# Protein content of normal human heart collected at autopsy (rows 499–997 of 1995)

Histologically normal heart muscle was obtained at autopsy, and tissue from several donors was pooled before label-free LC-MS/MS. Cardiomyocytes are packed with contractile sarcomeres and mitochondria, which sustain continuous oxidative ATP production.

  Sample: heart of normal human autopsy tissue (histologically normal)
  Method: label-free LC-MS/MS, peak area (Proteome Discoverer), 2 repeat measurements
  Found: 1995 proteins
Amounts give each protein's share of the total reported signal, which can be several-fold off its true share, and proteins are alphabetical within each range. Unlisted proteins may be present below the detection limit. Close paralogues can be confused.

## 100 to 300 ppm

| symbol | description |
| --- | --- |
| ADHFE1 | Hydroxyacid-oxoacid transhydrogenase, mitochondrial |
| ADPRHL1 | Inactive ADP-ribosyltransferase ARH2 |
| ADSS1 | Adenylosuccinate synthetase isozyme 1 |
| AFG3L2 | Mitochondrial inner membrane m-AAA protease component AFG3L2 |
| AHCY | Adenosylhomocysteinase |
| APCS | Serum amyloid P-component |
| APOA2 | Apolipoprotein A-II |
| BCS1L | Mitochondrial chaperone BCS1 |
| C1QBP | Complement component 1 Q subcomponent-binding protein, mitochondrial |
| CAMK2D | Calcium/calmodulin-dependent protein kinase type II subunit delta |
| CAPNS1 | Calpain small subunit 1 |
| CAVIN2 | Caveolae-associated protein 2 |
| CLU | Clusterin |
| CMBL | Carboxymethylenebutenolidase homolog |
| CNDP2 | Cytosolic non-specific dipeptidase |
| COL15A1 | Collagen alpha-1(XV) chain |
| DGLUCY | D-glutamate cyclase, mitochondrial |
| DYNC1H1 | Cytoplasmic dynein 1 heavy chain 1 |
| DYNLL1 | Dynein light chain 1, cytoplasmic |
| EEF1B2 | Elongation factor 1-beta |
| EEF1D | Elongation factor 1-delta |
| EEF1G | Elongation factor 1-gamma |
| EIF4A2 | Eukaryotic initiation factor 4A-II |
| EIF4A3 | Eukaryotic initiation factor 4A-III |
| FABP4 | Fatty acid-binding protein, adipocyte |
| FUNDC2 | FUN14 domain-containing protein 2 |
| GLRX | Glutaredoxin-1 |
| GPNMB | Transmembrane glycoprotein NMB |
| GRHPR | Glyoxylate reductase/hydroxypyruvate reductase |
| GSR | Glutathione reductase, mitochondrial |
| HMGCL | Hydroxymethylglutaryl-CoA lyase, mitochondrial |
| HNRNPD | Heterogeneous nuclear ribonucleoprotein D0 |
| HSP90AA5P | Putative heat shock protein HSP 90-alpha A5 |
| HSP90AB4P | Putative heat shock protein HSP 90-beta 4 |
| HSPA4 | Heat shock 70 kDa protein 4 |
| ISOC1 | Isochorismatase domain-containing protein 1 |
| ISOC2 | Isochorismatase domain-containing protein 2 |
| L2HGDH | L-2-hydroxyglutarate dehydrogenase, mitochondrial |
| LDHD | Probable D-lactate dehydrogenase, mitochondrial |
| LGALS3 | Galectin-3 |
| LMTK2 | Serine/threonine-protein kinase LMTK2 |
| ME2 | NAD-dependent malic enzyme, mitochondrial |
| MGST2 | Microsomal glutathione S-transferase 2 |
| MLYCD | Malonyl-CoA decarboxylase, mitochondrial |
| MT-ND4 | NADH-ubiquinone oxidoreductase chain 4 |
| MTAP | S-methyl-5'-thioadenosine phosphorylase |
| MYL6 | Myosin light polypeptide 6 |
| NDRG2 | Protein NDRG2 |
| NDUFAB1 | Acyl carrier protein, mitochondrial |
| NDUFC2 | NADH dehydrogenase [ubiquinone] 1 subunit C2 |
| NIT2 | Omega-amidase NIT2 |
| NLRX1 | NLR family member X1 |
| NME1 | Nucleoside diphosphate kinase A |
| NME2P1 | Putative nucleoside diphosphate kinase |
| OPA1 | Dynamin-like GTPase OPA1, mitochondrial |
| ORM2 | Alpha-1-acid glycoprotein 2 |
| PCBP1 | Poly(rC)-binding protein 1 |
| PCBP2 | Poly(rC)-binding protein 2 |
| PCBP3 | Poly(rC)-binding protein 3 |
| PCYOX1 | Prenylcysteine oxidase 1 |
| PFKP | ATP-dependent 6-phosphofructokinase, platelet type |
| PNPO | Pyridoxine-5'-phosphate oxidase |
| PPA2 | Inorganic pyrophosphatase 2, mitochondrial |
| PPP2CB | Serine/threonine-protein phosphatase 2A catalytic subunit beta isoform |
| PRKACA | cAMP-dependent protein kinase catalytic subunit alpha |
| PSMB2 | Proteasome subunit beta type-2 |
| PSMB3 | Proteasome subunit beta type-3 |
| PSMB5 | Proteasome subunit beta type-5 |
| PSMB6 | Proteasome subunit beta type-6 |
| RAB13 | Ras-related protein Rab-13 |
| RAB2A | Ras-related protein Rab-2A |
| RAB2B | Ras-related protein Rab-2B |
| RAB30 | Ras-related protein Rab-30 |
| RAB33B | Ras-related protein Rab-33B |
| RAB37 | Ras-related protein Rab-37 |
| RAB39B | Ras-related protein Rab-39B |
| RAB3A | Ras-related protein Rab-3A |
| RAB3B | Ras-related protein Rab-3B |
| RAB3C | Ras-related protein Rab-3C |
| RAB3D | Ras-related protein Rab-3D |
| RAB43 | Ras-related protein Rab-43 |
| RAB4A | Ras-related protein Rab-4A |
| RAB4B | Ras-related protein Rab-4B |
| RAB6A | Ras-related protein Rab-6A |
| RAB6B | Ras-related protein Rab-6B |
| RACK1 | Small ribosomal subunit protein RACK1 |
| RAN | GTP-binding nuclear protein Ran |
| RAP1A | Ras-related protein Rap-1A |
| RAP1B | Ras-related protein Rap-1b |
| RPL12 | Large ribosomal subunit protein uL11 |
| RPL30 | Large ribosomal subunit protein eL30 |
| RPS13 | Small ribosomal subunit protein uS15 |
| RPS14 | Small ribosomal subunit protein uS11 |
| RPS20 | Small ribosomal subunit protein uS10 |
| RPS3 | Small ribosomal subunit protein uS3 |
| RPS8 | Small ribosomal subunit protein eS8 |
| RYR2 | Ryanodine receptor 2 |
| SCO1 | Protein SCO1 homolog, mitochondrial |
| SEPTIN7 | Septin-7 |
| SGCA | Alpha-sarcoglycan |
| SGCB | Beta-sarcoglycan |
| SLMAP | Sarcolemmal membrane-associated protein |
| SORBS1 | Sorbin and SH3 domain-containing protein 1 |
| SPR | Sepiapterin reductase |
| STIP1 | Stress-induced-phosphoprotein 1 |
| TALDO1 | Transaldolase |
| TIMM8A | Mitochondrial import inner membrane translocase subunit Tim8 A |
| TLN1 | Talin-1 |
| WDR1 | WD repeat-containing protein 1 |

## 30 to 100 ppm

| symbol | name |
| --- | --- |
| AAMDC | Mth938 domain-containing protein |
| AASS | Alpha-aminoadipic semialdehyde synthase, mitochondrial |
| ABAT | 4-aminobutyrate aminotransferase, mitochondrial |
| ABCG2 | Broad substrate specificity ATP-binding cassette transporter ABCG2 |
| ABLIM1 | Actin-binding LIM protein 1 |
| ACAA1 | 3-ketoacyl-CoA thiolase, peroxisomal |
| ACAD8 | Isobutyryl-CoA dehydrogenase, mitochondrial |
| ACAD9 | Complex I assembly factor ACAD9, mitochondrial |
| ACOT9 | Acyl-coenzyme A thioesterase 9, mitochondrial |
| ACP1 | Low molecular weight phosphotyrosine protein phosphatase |
| ACSS1 | Acetyl-coenzyme A synthetase 2-like, mitochondrial |
| ACTR3 | Actin-related protein 3 |
| ACYP2 | Acylphosphatase-2 |
| ADIRF | Adipogenesis regulatory factor |
| AGK | Acylglycerol kinase, mitochondrial |
| AGT | Angiotensinogen |
| AK4 | Adenylate kinase 4, mitochondrial |
| ALDH1B1 | Aldehyde dehydrogenase X, mitochondrial |
| ALDH6A1 | Methylmalonate-semialdehyde/malonate-semialdehyde dehydrogenase [acylating], mitochondrial |
| ANXA11 | Annexin A11 |
| ANXA3 | Annexin A3 |
| ANXA7 | Annexin A7 |
| APEH | Acylamino-acid-releasing enzyme |
| APOA4 | Apolipoprotein A-IV |
| APOO | MICOS complex subunit MIC26 |
| ARF3 | ADP-ribosylation factor 3 |
| ARF4 | ADP-ribosylation factor 4 |
| ARF5 | ADP-ribosylation factor 5 |
| ARHGDIA | Rho GDP-dissociation inhibitor 1 |
| AUH | Methylglutaconyl-CoA hydratase, mitochondrial |
| BAG3 | BAG family molecular chaperone regulator 3 |
| BCAM | Basal cell adhesion molecule |
| BCKDHA | 2-oxoisovalerate dehydrogenase subunit alpha, mitochondrial |
| BCKDHB | 2-oxoisovalerate dehydrogenase subunit beta, mitochondrial |
| BDH2 | Dehydrogenase/reductase SDR family member 6 |
| BGN | Biglycan |
| BLVRB | Flavin reductase (NADPH) |
| BPNT1 | 3'(2'),5'-bisphosphate nucleotidase 1 |
| BSG | Basigin |
| BZW2 | eIF5-mimic protein 1 |
| C9 | Complement component C9 |
| CA4 | Carbonic anhydrase 4 |
| CACNA2D1 | Voltage-dependent calcium channel subunit alpha-2/delta-1 |
| CALU | Calumenin |
| CAMK2B | Calcium/calmodulin-dependent protein kinase type II subunit beta |
| CAMK2G | Calcium/calmodulin-dependent protein kinase type II subunit gamma |
| CAP1 | Adenylyl cyclase-associated protein 1 |
| CAPN1 | Calpain-1 catalytic subunit |
| CAPN2 | Calpain-2 catalytic subunit |
| CAPNS2 | Calpain small subunit 2 |
| CAPZA1 | F-actin-capping protein subunit alpha-1 |
| CAPZA2 | F-actin-capping protein subunit alpha-2 |
| CBR3 | Carbonyl reductase [NADPH] 3 |
| CCT2 | T-complex protein 1 subunit beta |
| CCT3 | T-complex protein 1 subunit gamma |
| CCT4 | T-complex protein 1 subunit delta |
| CCT6A | T-complex protein 1 subunit zeta |
| CCT6B | T-complex protein 1 subunit zeta-2 |
| CCT7 | T-complex protein 1 subunit eta |
| CCT8 | T-complex protein 1 subunit theta |
| CDC42 | Cell division control protein 42 homolog |
| CDS2 | Phosphatidate cytidylyltransferase 2 |
| CES2 | Cocaine esterase |
| CFB | Complement factor B |
| CHCHD2 | Coiled-coil-helix-coiled-coil-helix domain-containing protein 2 |
| CISD1 | CDGSH iron-sulfur domain-containing protein 1 |
| CLGN | Calmegin |
| CLIC5 | Chloride intracellular channel protein 5 |
| CLTCL1 | Clathrin heavy chain 2 |
| CMC4 | Cx9C motif-containing protein 4 |
| CNTRL | Centriolin |
| COA6 | Cytochrome c oxidase assembly factor 6 homolog |
| COL18A1 | Collagen alpha-1(XVIII) chain |
| COL4A1 | Collagen alpha-1(IV) chain |
| COPS3 | COP9 signalosome complex subunit 3 |
| COQ5 | 2-methoxy-6-polyprenyl-1,4-benzoquinol methylase, mitochondrial |
| COQ6 | Ubiquinone biosynthesis monooxygenase COQ6, mitochondrial |
| COQ7 | NADPH-dependent 3-demethoxyubiquinone 3-hydroxylase, mitochondrial |
| COQ8A | Atypical kinase COQ8A, mitochondrial |
| COX6A1 | Cytochrome c oxidase subunit 6A1, mitochondrial |
| COX7A2L | Cytochrome c oxidase subunit 7A2-like, mitochondrial |
| CPNE2 | Copine-2 |
| CPNE3 | Copine-3 |
| CPNE4 | Copine-4 |
| CPNE5 | Copine-5 |
| CPNE6 | Copine-6 |
| CPNE7 | Copine-7 |
| CPNE8 | Copine-8 |
| CPNE9 | Copine-9 |
| CPT2 | Carnitine O-palmitoyltransferase 2, mitochondrial |
| CRELD1 | Protein disulfide isomerase CRELD1 |
| CRIP2 | Cysteine-rich protein 2 |
| CROCC | Rootletin |
| CTNNA1 | Catenin alpha-1 |
| CTNNA3 | Catenin alpha-3 |
| CTNNB1 | Catenin beta-1 |
| CTSZ | Cathepsin Z |
| CUTA | Protein CutA |
| CYB5A | Cytochrome b5 |
| CYB5B | Cytochrome b5 type B |
| CYB5R1 | NADH-cytochrome b5 reductase 1 |
| DAG1 | Dystroglycan 1 |
| DBT | Lipoamide acyltransferase component of branched-chain alpha-keto acid dehydrogenase complex, mitochondrial |
| DDB1 | DNA damage-binding protein 1 |
| DDX1 | ATP-dependent RNA helicase DDX1 |
| DENND2B | DENN domain-containing protein 2B |
| DIABLO | Diablo IAP-binding mitochondrial protein |
| DNPH1 | 5-hydroxymethyl-dUMP N-hydrolase |
| DSG2 | Desmoglein-2 |
| DSP | Desmoplakin |
| DSTN | Destrin |
| DTNA | Dystrobrevin alpha |
| DTNB | Dystrobrevin beta |
| DUSP3 | Dual specificity protein phosphatase 3 |
| DYNLL2 | Dynein light chain 2, cytoplasmic |
| DYSF | Dysferlin |
| ECHDC2 | Enoyl-CoA hydratase domain-containing protein 2, mitochondrial |
| ECHDC3 | Enoyl-CoA hydratase domain-containing protein 3, mitochondrial |
| EHD4 | EH domain-containing protein 4 |
| EIF4A1 | Eukaryotic initiation factor 4A-I |
| EIF5A | Eukaryotic translation initiation factor 5A-1 |
| EML2 | Echinoderm microtubule-associated protein-like 2 |
| EPPK1 | Epiplakin |
| F2 | Prothrombin |
| F9 | Coagulation factor IX |
| FAHD2A | Oxaloacetate tautomerase FAHD2A, mitochondrial |
| FAM162A | Protein FAM162A |
| FARSA | Phenylalanine--tRNA ligase alpha subunit |
| FBN2 | Fibrillin-2 |
| FECH | Ferrochelatase, mitochondrial |
| FERMT2 | Fermitin family homolog 2 |
| FKBP3 | Peptidyl-prolyl cis-trans isomerase FKBP3 |
| FN1 | Fibronectin |
| FN3K | Fructosamine-3-kinase |
| GANAB | Neutral alpha-glucosidase AB |
| GAPDHS | Glyceraldehyde-3-phosphate dehydrogenase, testis-specific |
| GARS1 | Glycine--tRNA ligase |
| GBE1 | 1,4-alpha-glucan-branching enzyme |
| GCDH | Glutaryl-CoA dehydrogenase, mitochondrial |
| GCSH | Glycine cleavage system H protein, mitochondrial |
| GET3 | ATPase GET3 |
| GLOD4 | Glyoxalase domain-containing protein 4 |
| GNB1 | Guanine nucleotide-binding protein G(I)/G(S)/G(T) subunit beta-1 |
| GNB2 | Guanine nucleotide-binding protein G(I)/G(S)/G(T) subunit beta-2 |
| GNB4 | Guanine nucleotide-binding protein subunit beta-4 |
| GNG7 | Guanine nucleotide-binding protein G(I)/G(S)/G(O) subunit gamma-7 |
| GNPDA1 | Glucosamine-6-phosphate deaminase 1 |
| GPR179 | Probable G-protein coupled receptor 179 |
| GPT | Alanine aminotransferase 1 |
| GPX1 | Glutathione peroxidase 1 |
| GPX4 | Phospholipid hydroperoxide glutathione peroxidase GPX4 |
| GSN | Gelsolin |
| GSTM4 | Glutathione S-transferase Mu 4 |
| H1-0 | Histone H1.0 |
| H1-1 | Histone H1.1 |
| H1-6 | Histone H1t |
| H2BC19P | Putative histone H2B type 2-D |
| H3-3A | Histone H3.3 |
| H3C15 | Histone H3.2 |
| HDDC2 | 5'-deoxynucleotidase HDDC2 |
| HEBP2 | Heme-binding protein 2 |
| HEXA | Beta-hexosaminidase subunit alpha |
| HIBCH | 3-hydroxyisobutyryl-CoA hydrolase, mitochondrial |
| HNRNPA2B1 | Heterogeneous nuclear ribonucleoproteins A2/B1 |
| HNRNPC | Heterogeneous nuclear ribonucleoproteins C1/C2 |
| HNRNPH1 | Heterogeneous nuclear ribonucleoprotein H |
| HNRNPH2 | Heterogeneous nuclear ribonucleoprotein H2 |
| HNRNPH3 | Heterogeneous nuclear ribonucleoprotein H3 |
| HNRNPR | Heterogeneous nuclear ribonucleoprotein R |
| HNRNPU | Heterogeneous nuclear ribonucleoprotein U |
| HSD17B12 | Very-long-chain 3-oxoacyl-CoA reductase |
| HSD17B4 | Peroxisomal multifunctional enzyme type 2 |
| HSD17B8 | (3R)-3-hydroxyacyl-CoA dehydrogenase |
| HSPB2 | Heat shock protein beta-2 |
| IDH1 | Isocitrate dehydrogenase [NADP] cytoplasmic |
| IDH3B | Isocitrate dehydrogenase [NAD] subunit beta, mitochondrial |
| IDH3G | Isocitrate dehydrogenase [NAD] subunit gamma, mitochondrial |
| IGHM | Immunoglobulin heavy constant mu |
| IGKV2-28 | Immunoglobulin kappa variable 2-28 |
| IGKV2D-30 | Immunoglobulin kappa variable 2D-30 |
| ITGA7 | Integrin alpha-7 |
| ITIH1 | Inter-alpha-trypsin inhibitor heavy chain H1 |
| ITIH2 | Inter-alpha-trypsin inhibitor heavy chain H2 |
| ITIH4 | Inter-alpha-trypsin inhibitor heavy chain H4 |
| KNG1 | Kininogen-1 |
| KPNA4 | Importin subunit alpha-3 |
| KPNB1 | Importin subunit beta-1 |
| LACTB | Serine beta-lactamase-like protein LACTB, mitochondrial |
| LAMA4 | Laminin subunit alpha-4 |
| LAMP1 | Lysosome-associated membrane glycoprotein 1 |
| LANCL1 | Glutathione S-transferase LANCL1 |
| LETM1 | Mitochondrial proton/calcium exchanger protein |
| LMAN1 | Protein ERGIC-53 |
| LMNB1 | Lamin-B1 |
| LMNB2 | Lamin-B2 |
| LTA4H | Leukotriene A-4 hydrolase |
| MACROD1 | ADP-ribose glycohydrolase MACROD1 |
| MACROH2A2 | Core histone macro-H2A.2 |
| MAP3K4 | Mitogen-activated protein kinase kinase kinase 4 |
| MAP4 | Microtubule-associated protein 4 |
| MAT2A | S-adenosylmethionine synthase isoform type-2 |
| MCCC1 | Methylcrotonoyl-CoA carboxylase subunit alpha, mitochondrial |
| ME3 | NADP-dependent malic enzyme, mitochondrial |
| MFAP5 | Microfibrillar-associated protein 5 |
| MGLL | Monoglyceride lipase |
| MIPOL1 | Mirror-image polydactyly gene 1 protein |
| MPI | Mannose-6-phosphate isomerase |
| MPST | 3-mercaptopyruvate sulfurtransferase |
| MSRB2 | Methionine-R-sulfoxide reductase B2, mitochondrial |
| MT-ATP8 | ATP synthase F(0) complex subunit 8 |
| MT1G | Metallothionein-1G |
| MYL12A | Myosin regulatory light chain 12A |
| MYO1C | Unconventional myosin-Ic |
| NAXD | ATP-dependent (S)-NAD(P)H-hydrate dehydratase |
| NCAM1 | Neural cell adhesion molecule 1 |
| NCEH1 | Neutral cholesterol ester hydrolase 1 |
| NCL | Nucleolin |
| NDRG4 | Protein NDRG4 |
| NDUFA3 | NADH dehydrogenase [ubiquinone] 1 alpha subcomplex subunit 3 |
| NDUFAF5 | Arginine-hydroxylase NDUFAF5, mitochondrial |
| NDUFB1 | NADH dehydrogenase [ubiquinone] 1 beta subcomplex subunit 1 |
| NDUFB5 | NADH dehydrogenase [ubiquinone] 1 beta subcomplex subunit 5, mitochondrial |
| NEDD4L | E3 ubiquitin-protein ligase NEDD4-like |
| NEDD8 | Ubiquitin-like protein NEDD8 |
| NES | Nestin |
| NIPSNAP1 | Protein NipSnap homolog 1 |
| NQO2 | Ribosyldihydronicotinamide dehydrogenase [quinone] |
| NUCB1 | Nucleobindin-1 |
| NUTF2 | Nuclear transport factor 2 |
| OBSCN | Obscurin |
| OLA1 | Obg-like ATPase 1 |
| PABPC1 | Polyadenylate-binding protein 1 |
| PABPC4 | Polyadenylate-binding protein 4 |
| PACSIN2 | Protein kinase C and casein kinase substrate in neurons protein 2 |
| PAFAH1B2 | Platelet-activating factor acetylhydrolase IB subunit alpha2 |
| PAICS | Bifunctional phosphoribosylaminoimidazole carboxylase/phosphoribosylaminoimidazole succinocarboxamide synthetase |
| PCBD1 | Pterin-4-alpha-carbinolamine dehydratase |
| PDHA2 | Pyruvate dehydrogenase E1 component subunit alpha, testis-specific form, mitochondrial |
| PDLIM3 | PDZ and LIM domain protein 3 |
| PFDN1 | Prefoldin subunit 1 |
| PFDN2 | Prefoldin subunit 2 |
| PFKL | ATP-dependent 6-phosphofructokinase, liver type |
| PGD | 6-phosphogluconate dehydrogenase, decarboxylating |
| PGLYRP2 | N-acetylmuramoyl-L-alanine amidase |
| PGP | Glycerol-3-phosphate phosphatase |
| PGRMC2 | Membrane-associated progesterone receptor component 2 |
| PHPT1 | 14 kDa phosphohistidine phosphatase |
| PIBF1 | Progesterone-induced-blocking factor 1 |
| PITRM1 | Presequence protease, mitochondrial |
| PKP2 | Plakophilin-2 |
| PLIN4 | Perilipin-4 |
| POPDC2 | Popeye domain-containing protein 2 |
| POSTN | Periostin |
| PPA1 | Inorganic pyrophosphatase |
| PPIB | Peptidyl-prolyl cis-trans isomerase B |
| PPIF | Peptidyl-prolyl cis-trans isomerase F, mitochondrial |
| PPP1CA | Serine/threonine-protein phosphatase PP1-alpha catalytic subunit |
| PPP1CB | Serine/threonine-protein phosphatase PP1-beta catalytic subunit |
| PPP1CC | Serine/threonine-protein phosphatase PP1-gamma catalytic subunit |
| PPP1R12B | Protein phosphatase 1 regulatory subunit 12B |
| PPP2R1B | Serine/threonine-protein phosphatase 2A 65 kDa regulatory subunit A beta isoform |
| PPP2R2A | Serine/threonine-protein phosphatase 2A 55 kDa regulatory subunit B alpha isoform |
| PPP2R2D | Serine/threonine-protein phosphatase 2A 55 kDa regulatory subunit B delta isoform |
| PPT1 | Palmitoyl-protein thioesterase 1 |
| PRELP | Prolargin |
| PREP | Prolyl endopeptidase |
| PRKACB | cAMP-dependent protein kinase catalytic subunit beta |
| PRKAR1A | cAMP-dependent protein kinase type I-alpha regulatory subunit |
| PRKAR2A | cAMP-dependent protein kinase type II-alpha regulatory subunit |
| PRKAR2B | cAMP-dependent protein kinase type II-beta regulatory subunit |
| PSMA2 | Proteasome subunit alpha type-2 |
| PSMA3 | Proteasome subunit alpha type-3 |
| PSMA6 | Proteasome subunit alpha type-6 |
| PSMB1 | Proteasome subunit beta type-1 |
| PSMB4 | Proteasome subunit beta type-4 |
| PSMC6 | 26S proteasome regulatory subunit 10B |
| PSMD2 | 26S proteasome non-ATPase regulatory subunit 2 |
| PSME1 | Proteasome activator complex subunit 1 |
| PURA | Transcriptional activator protein Pur-alpha |
| RAB12 | Ras-related protein Rab-12 |
| RAB14 | Ras-related protein Rab-14 |
| RAB21 | Ras-related protein Rab-21 |
| RAB5A | Ras-related protein Rab-5A |
| RAB7A | Ras-related protein Rab-7a |
| RAC1 | Ras-related C3 botulinum toxin substrate 1 |
| RAC2 | Ras-related C3 botulinum toxin substrate 2 |
| RAC3 | Ras-related C3 botulinum toxin substrate 3 |
| RAD23B | UV excision repair protein RAD23 homolog B |
| RAP1BL | Ras-related protein Rap-1b-like protein |
| RHOA | Transforming protein RhoA |
| RHOB | Rho-related GTP-binding protein RhoB |
| RHOC | Rho-related GTP-binding protein RhoC |
| RHOG | Rho-related GTP-binding protein RhoG |
| RHOQ | Rho-related GTP-binding protein RhoQ |
| RMDN1 | Regulator of microtubule dynamics protein 1 |
| RPIA | Ribose-5-phosphate isomerase |
| RPL10A | Large ribosomal subunit protein uL1 |
| RPL11 | Large ribosomal subunit protein uL5 |
| RPL13 | Large ribosomal subunit protein eL13 |
| RPL14 | Large ribosomal subunit protein eL14 |
| RPL15 | Large ribosomal subunit protein eL15 |
| RPL19 | Large ribosomal subunit protein eL19 |
| RPL22 | Large ribosomal subunit protein eL22 |
| RPL27A | Large ribosomal subunit protein uL15 |
| RPL35 | Large ribosomal subunit protein uL29 |
| RPL4 | Large ribosomal subunit protein uL4 |
| RPL6 | Large ribosomal subunit protein eL6 |
| RPL7 | Large ribosomal subunit protein uL30 |
| RPN1 | Dolichyl-diphosphooligosaccharide--protein glycosyltransferase subunit 1 |
| RPS10 | Small ribosomal subunit protein eS10 |
| RPS12 | Small ribosomal subunit protein eS12 |
| RPS16 | Small ribosomal subunit protein uS9 |
| RPS21 | Small ribosomal subunit protein eS21 |
| RPS26 | Small ribosomal subunit protein eS26 |
| RPS27A | Ubiquitin-ribosomal protein eS31 fusion protein |
| RPS3A | Small ribosomal subunit protein eS1 |
| RPS4X | Small ribosomal subunit protein eS4, X isoform |
| RPS6 | Small ribosomal subunit protein eS6 |
| RPS6KA4 | Ribosomal protein S6 kinase alpha-4 |
| RPS7 | Small ribosomal subunit protein eS7 |
| RPS9 | Small ribosomal subunit protein uS4 |
| RPSA | Small ribosomal subunit protein uS2 |
| RRAS2 | Ras-related protein R-Ras2 |
| S100A11 | Protein S100-A11 |
| S100A4 | Protein S100-A4 |
| SCCPDH | Saccharopine dehydrogenase-like oxidoreductase |
| SCP2 | Sterol carrier protein 2 |
| SEPTIN14 | Septin-14 |
| SEPTIN2 | Septin-2 |
| SEPTIN6 | Septin-6 |
| SEPTIN8 | Septin-8 |
| SFPQ | Splicing factor, proline- and glutamine-rich |
| SIRT3 | NAD-dependent protein deacetylase sirtuin-3, mitochondrial |
| SKP1 | S-phase kinase-associated protein 1 |
| SLC16A1 | Monocarboxylate transporter 1 |
| SLC25A20 | Mitochondrial carnitine/acylcarnitine carrier protein |
| SLC25A24 | Mitochondrial adenyl nucleotide antiporter SLC25A24 |
| SLC2A1 | Solute carrier family 2, facilitated glucose transporter member 1 |
| SLC4A1 | Band 3 anion transport protein |
| SLC8A1 | Sodium/calcium exchanger 1 |
| SMYD1 | Histone-lysine N-methyltransferase SMYD1 |
| SNTA1 | Alpha-1-syntrophin |
| SOD2 | Superoxide dismutase [Mn], mitochondrial |
| SOD3 | Extracellular superoxide dismutase [Cu-Zn] |
| SPTB | Spectrin beta chain, erythrocytic |
| SRI | Sorcin |
| SSBP1 | Single-stranded DNA-binding protein, mitochondrial |
| STOM | Stomatin |
| STOML2 | Stomatin-like protein 2, mitochondrial |
| STX7 | Syntaxin-7 |
| SUOX | Sulfite oxidase, mitochondrial |
| SYNCRIP | Heterogeneous nuclear ribonucleoprotein Q |
| SYNM | Synemin |
| TANGO2 | Transport and Golgi organization protein 2 homolog |
| TASOR | Protein TASOR |
| TBCA | Tubulin-specific chaperone A |
| TGFBI | Transforming growth factor-beta-induced protein ig-h3 |
| TIMM50 | Mitochondrial import inner membrane translocase subunit TIM50 |
| TINAGL1 | Tubulointerstitial nephritis antigen-like |
| TLN2 | Talin-2 |
| TMEM109 | Voltage-gated monoatomic cation channel TMEM109 |
| TMEM126A | Transmembrane protein 126A |
| TMEM143 | Transmembrane protein 143 |
| TMEM205 | Transmembrane protein 205 |
| TMLHE | Trimethyllysine dioxygenase, mitochondrial |
| TMOD1 | Tropomodulin-1 |
| TMSB4X | Thymosin beta-4 |
| TOM1 | Target of Myb1 membrane trafficking protein |
| TPD52L2 | Tumor protein D54 |
| TPT1 | Translationally-controlled tumor protein |
| TUBB8 | Tubulin beta-8 chain |
| TXN | Thioredoxin |
| TXNDC17 | Thioredoxin domain-containing protein 17 |
| UBA1 | Ubiquitin-like modifier-activating enzyme 1 |
| UBE2L3 | Ubiquitin-conjugating enzyme E2 L3 |
| UBE2L5 | Ubiquitin-conjugating enzyme E2 L5 |
| UBE2M | NEDD8-conjugating enzyme Ubc12 |
| UBE2N | Ubiquitin-conjugating enzyme E2 N |
| UBE2V1 | Ubiquitin-conjugating enzyme E2 variant 1 |
| UBE2V2 | Ubiquitin-conjugating enzyme E2 variant 2 |
| UCHL5 | Ubiquitin carboxyl-terminal hydrolase isozyme L5 |
| USP17L5 | Ubiquitin carboxyl-terminal hydrolase 17-like protein 5 |
| UTRN | Utrophin |
| VAMP2 | Vesicle-associated membrane protein 2 |
| VAT1 | Synaptic vesicle membrane protein VAT-1 homolog |
| VCAN | Versican core protein |
| VTN | Vitronectin |
| XIRP1 | Xin actin-binding repeat-containing protein 1 |
| XPNPEP1 | Xaa-Pro aminopeptidase 1 |
| ZRANB3 | DNA annealing helicase and endonuclease ZRANB3 |